**TSPAN13 Uncharacterized protein in Gallus gallus**

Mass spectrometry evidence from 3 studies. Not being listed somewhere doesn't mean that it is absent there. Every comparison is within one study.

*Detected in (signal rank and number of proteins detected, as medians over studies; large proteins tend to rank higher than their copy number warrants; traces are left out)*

midbrain: no. 3200 of 5800 (1 study)
brain: no. 4200 of 6300 (1 study)

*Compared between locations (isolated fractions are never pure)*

migrasomes (collagen) vs cell body, in Gallus gallus embryo cells: 1.6-fold higher (n=3)